== LOC100801791 (NADP-dependent oxidoreductase domain-containing protein) in Glycine max [I1J6Z7] ==

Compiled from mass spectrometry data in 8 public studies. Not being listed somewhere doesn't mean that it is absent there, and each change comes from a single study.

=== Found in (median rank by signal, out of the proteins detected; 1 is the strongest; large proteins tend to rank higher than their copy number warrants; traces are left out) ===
  root — no. 240 of 5500 (1 study)
  radicle — no. 200 of 3100 (1 study)
  leaf — no. 420 of 1900 (3 studies, 360 to 810)
  seed — no. 840 of 3500 (1 study)
  miso (microbial community with Glycine max) — no. 590 of 1200 (1 study)
  alternative protein food — no. 1100 of 4300 (1 study)
  tofu — no. 720 of 1300 (1 study)